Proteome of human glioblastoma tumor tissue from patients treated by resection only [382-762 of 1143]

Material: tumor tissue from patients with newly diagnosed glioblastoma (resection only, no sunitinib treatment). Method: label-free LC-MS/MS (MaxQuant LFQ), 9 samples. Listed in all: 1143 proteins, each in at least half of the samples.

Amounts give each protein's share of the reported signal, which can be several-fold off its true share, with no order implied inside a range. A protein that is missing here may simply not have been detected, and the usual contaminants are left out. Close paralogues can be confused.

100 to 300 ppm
• A1BG [P04217]
• ACAT1 [P24752]
• ACLY [P53396]
• ACTR1A [P61163]
• ACTR2 [P61160]
• ADD1 [P35611]
• ADH5 [P11766]
• AHSG [P02765]
• AK1 [P00568]
• AKR1A1 [P14550]
• ALDH4A1 [P30038]
• ALDH7A1 [P49419]
• APEX1 [P27695]
• APMAP [Q9HDC9]
• APRT [P07741]
• ARL6IP5 [O75915]
• ARPC1A [Q92747]
• ARPC2 [O15144]
• ASAH1 [Q13510]
• ATP1B1 [P05026]
• ATP2B4 [P23634]
• ATP5F1C [P36542]
• ATP5PB [P24539]
• ATP6V1E1/ATP6V1E2 [P36543]
• BSG [P35613]
• C9 [P02748]
• CAMK2D [Q13557]
• CAPN1 [P07384]
• CAPN2 [P17655]
• CAPNS1/CAPNS2 [P04632]
• CAPZA1 [P52907]
• CBR3 [O75828]
• CD59 [P13987]
• CD81 [P60033]
• CFB [P00751]
• CKAP4 [Q07065]
• CLIC4 [Q9Y696]
• CLTA [P09496]
• CLTB [P09497]
• COL1A1 [P02452]
• CORO1C [Q9ULV4]
• COX5A [P20674]
• CPNE3/CPNE8/CPNE4 [O75131]
• CYCS [P99999]
• DDT/DDTL [P30046]
• DDX17 [Q92841]
• DDX39B [Q13838]
• DLD [P09622]
• ECH1 [Q13011]
• EEF1D [P29692]
• EIF4H [Q15056]
• EIF5A/EIF5AL1/EIF5A2 [P63241]
• EPHX1 [P07099]
• EPRS1 [P07814]
• ERP29 [P30040]
• ETFA [P13804]
• ETFB [P38117]
• EZR [P15311]
• F2 [P00734]
• FKBP4 [Q02790]
• FLNC [Q14315]
• GAP43 [P17677]
• GARS1 [P41250]
• GLOD4 [Q9HC38]
• GMFB [P60983]
• GNAS [P63092]
• GOT1 [P17174]
• GPM6A [P51674]
• GPX1 [P07203]
• GSTO1 [P78417]
• HNRNPA0 [Q13151]
• HNRNPH3 [P31942]
• HNRNPUL2 [Q1KMD3]
• HP1BP3 [Q5SSJ5]
• HSD17B10 [Q99714]
• IDH3A [P50213]
• IMMT [Q16891]
• ITIH1 [P19827]
• KIF5B [P33176]
• LANCL1 [O43813]
• MACROH2A1 [O75367]
• MAPRE1 [Q15691]
• MAPT [P10636]
• MARCKSL1 [P49006]
• MOG [Q16653]
• MTPN [P58546]
• NDRG2 [Q9UN36]
• NDUFA4 [O00483]
• NDUFS1 [P28331]
• NNT [Q13423]
• NONO [Q15233]
• OTUB1 [Q96FW1]
• OXCT1/OXCT2 [P55809]
• PABPC1/PABPC3/PABPC1L/… [P11940]
• PAFAH1B1 [P43034]
• PAFAH1B3 [Q15102]
• PAICS [P22234]
• PCBP2 [Q15366]
• PCMT1 [P22061]
• PDCD6IP [Q8WUM4]
• PDHA1/PDHA2 [P08559]
• PFN2 [P35080]
• PGRMC1 [O00264]
• PPP2CA [P67775]
• PSMA1 [P25786]
• PSMA4 [P25789]
• PSMA6 [P60900]
• PSMC2 [P35998]
• PTPA [Q15257]
• RAB10 [P61026]
• RAB2A [P61019]
• RAB5C [P51148]
• RAD23B [P54727]
• RAP1A [P62834]
• RCN1 [Q15293]
• RDX [P35241]
• RPL12 [P30050]
• RPL15 [P61313]
• RPL22 [P35268]
• RPL3/RPL3L [P39023]
• RPL4 [P36578]
• RPL6 [Q02878]
• RPL7 [P18124]
• RPS12 [P25398]
• RPS16 [P62249]
• RPS19 [P39019]
• RPS2 [P15880]
• RPS25 [P62851]
• RPS4X/RPS4Y2/RPS4Y1 [P62701]
• RPS6 [P62753]
• RUVBL2 [Q9Y230]
• S100A13 [Q99584]
• S100A8 [P05109]
• SAR1A [Q9NR31]
• SARS1 [P49591]
• SEC22B [O75396]
• SERPINB6/SERPINB8 [P35237]
• SET/SETSIP [Q01105]
• SH3BGRL [O75368]
• SIRT2 [Q8IXJ6]
• SKP1 [P63208]
• SLC25A11 [Q02978]
• SLC25A4 [P12235]
• SLC25A6 [P12236]
• SNAP25 [P60880]
• SNCA [P37840]
• SNRPD2 [P62316]
• SNX3 [O60493]
• SRP9 [P49458]
• SSB [P05455]
• STX1B/STX2 [P61266]
• SUCLA2 [Q9P2R7]
• TBCA [O75347]
• TMT1A [Q9H8H3]
• TNR [Q92752]
• TPPP [O94811]
• TRIM28 [Q13263]
• UGP2 [Q16851]
• UQCRB [P14927]
• VAT1 [Q99536]

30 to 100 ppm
• ACADVL [P49748]
• AK3 [Q9UIJ7]
• AKAP12 [Q02952]
• AKR7A2/AKR7L/AKR7A3 [O43488]
• AMBP [P02760]
• ANK2 [Q01484]
• ANP32A/ANP32D/ANP32CP [P39687]
• ANXA7 [P20073]
• AP2M1 [Q96CW1]
• ARHGAP1 [Q07960]
• ARL8A [Q96BM9]
• ARPC3 [O15145]
• ARPC4 [P59998]
• ATP2B2 [Q01814]
• ATP5F1D [P30049]
• ATP5MG [O75964]
• ATP5PF [P18859]
• ATP6V0D1 [P61421]
• ATP6V1C1 [P21283]
• AZGP1 [P25311]
• BANF1 [O75531]
• BLVRA [P53004]
• C4BPA [P04003]
• CACYBP [Q9HB71]
• CALD1/PPFIA2/PPFIA1 [Q05682]
• CALU [O43852]
• CAPG [P40121]
• CAPZA2 [P47755]
• CD47 [Q08722]
• CDC37 [Q16543]
• CFL2 [Q9Y281]
• CHCHD3 [Q9NX63]
• CKMT1A/CKMT2 [P12532]
• CMPK1 [P30085]
• CNTN1 [Q12860]
• COL1A2 [P08123]
• COL4A1/COL4A5 [P02462]
• COL4A2 [P08572]
• COL6A2 [P12110]
• COPA [P53621]
• COX6B1 [P14854]
• COX6C [P09669]
• CRIP2 [P52943]
• CRYL1 [Q9Y2S2]
• CRYZ [Q08257]
• CTBP1 [Q13363]
• CTNNA1 [P35221]
• CTNNB1 [P35222]
• CTTN [Q14247]
• CYB5R3 [P00387]
• CYC1 [P08574]
• CYRIB [Q9NUQ9]
• DBN1 [Q16643]
• DBNL [Q9UJU6]
• DCLK1 [O15075]
• DCLK2/DCLK3 [Q8N568]
• DCTN1 [Q14203]
• DCTN2 [Q13561]
• DDAH2 [O95865]
• DDB1 [Q16531]
• DDX3X/DDX3Y [O00571]
• DECR1 [Q16698]
• DLAT [P10515]
• DLST [P36957]
• DNAJA2 [O60884]
• DYNLRB1/DYNLRB2 [Q9NP97]
• EEA1 [Q15075]
• EEF1B2 [P24534]
• EIF2S1 [P05198]
• ELAVL1 [Q15717]
• ENDOD1 [O94919]
• ERH [P84090]
• ERLIN2 [O94905]
• ERP44 [Q9BS26]
• FARSB [Q9NSD9]
• FBN1 [P35555]
• FERMT2 [Q96AC1]
• FH [P07954]
• G6PD [P11413]
• GART [P22102]
• GGCT [O75223]
• GLRX [P35754]
• GNAQ [P50148]
• GNG2 [P59768]
• GNG5 [P63218]
• GPD2 [P43304]
• GRB2 [P62993]
• GRHPR [Q9UBQ7]
• GSR [P00390]
• GSS [P48637]
• GSTM2 [P28161]
• HDGF [P51858]
• HLA-A [P04439]
• HMGB1/HMGB1P1 [P09429]
• HNRNPAB [Q99729]
• HNRNPDL [O14979]
• HNRNPH2 [P55795]
• HNRNPR [O43390]
• HPRT1 [P00492]
• HSD17B4 [P51659]
• HSPA2 [P54652]
• HSPH1 [Q92598]
• HYOU1/TEX15 [Q9Y4L1]
• IDH3B [O43837]
• IGKV3-20 [P01619]
• ILF2 [Q12905]
• ILF3 [Q12906]
• IPO5/RANBP6 [O00410]
• ITGB1 [P05556]
• ITIH4 [Q14624]
• KLC1 [Q07866]
• LAMC1 [P11047]
• LONP1 [P36776]
• LRP1 [Q07954]
• LRPPRC [P42704]
• LTA4H [P09960]
• MAP1A [P78559]
• MAP1LC3A [Q9H492]
• NAP1L4 [Q99733]
• NAPA [P54920]
• NARS1 [O43776]
• NDUFV1 [P49821]
• NEFH [P12036]
• NHERF1 [O14745]
• NIPSNAP2 [O75323]
• NSFL1C [Q9UNZ2]
• NUMA1 [Q14980]
• OGDH [Q02218]
• OLA1 [Q9NTK5]
• P0DOX2 Immunoglobulin alpha-2 heavy chain
• PADI2 [Q9Y2J8]
• PAK2 [Q13177]
• PALM [O75781]
• PARP1 [P09874]
• PFKL [P17858]
• PFKM [P08237]
• PGLS [O95336]
• PGM2 [Q96G03]
• PHPT1 [Q9NRX4]
• PLIN3 [O60664]
• PPA1 [Q15181]
• PPP1CB [P62140]
• PPP3CA/PPP3CC [Q08209]
• PPT1 [P50897]
• PRPF19 [Q9UMS4]
• PRPS1 [P60891]
• PSMA3 [P25788]
• PSMA5 [P28066]
• PSMA7/PSMA8 [O14818]
• PSMB6 [P28072]
• PSMC5 [P62195]
• PSMC6 [P62333]
• PSMD2 [Q13200]
• PSMD4 [P55036]
• RAB14 [P61106]
• RBBP4/RBBP7 [Q09028]
• RPL10A [P62906]
• RPL13 [P26373]
• RPL18 [Q07020]
• RPL18A [Q02543]
• RPL19 [P84098]
• RPL23 [P62829]
• RPL27A [P46776]
• RPL28 [P46779]
• RPL30 [P62888]
• RPL34 [P49207]
• RPL35A [P18077]
• RPL5 [P46777]
• RPL8 [P62917]
• RPS13 [P62277]
• RPS14 [P62263]
• RPS15A [P62244]
• RPS27/RPS27L [P42677]
• RPS28 [P62857]
• RPS5 [P46782]
• RRBP1/CGN/NIN [Q9P2E9]
• RTCB [Q9Y3I0]
• RUFY3/RUFY2 [Q7L099]
• RUVBL1 [Q9Y265]
• SAMHD1 [Q9Y3Z3]
• SBDS [Q9Y3A5]
• SDHA [P31040]
• SDHB [P21912]
• SEC31A [O94979]
• SELENBP1 [Q13228]
• SERPINC1 [P01008]
• SERPING1 [P05155]
• SGTA [O43765]
• SHMT2 [P34897]
• SLC1A2 [P43004]
• SLC1A3/SLC1A6 [P43003]
• SLC25A12 [O75746]
• SND1 [Q7KZF4]
• SNRPD3 [P62318]
• SNX1 [Q13596]
• SPTA1 [P02549]
• SPTB [P11277]
• SRSF2 [Q01130]
• SRSF7 [Q16629]
• SSBP1 [Q04837]
• SUMO2/SUMO4/SUMO3 [P61956]
• SYNM [O15061]
• TAGLN [Q01995]
• TARS1 [P26639]
• TFG [Q92734]
• THY1 [P04216]
• TMX1 [Q9H3N1]
• TOMM70 [O94826]
• TPP1 [O14773]
• TTR [P02766]
• TXNDC5 [Q8NBS9]
• TXNL1 [O43396]
• U2AF1/U2AF1L4 [Q01081]
• UGGT1 [Q9NYU2]
• UQCRFS1/UQCRFS1P1 [P47985]
• VAMP2 [P63027]
• VARS1 [P26640]
• VPS35 [Q96QK1]
• WARS1 [P23381]
• YARS1 [P54577]
• YBX1/YBX2 [P67809]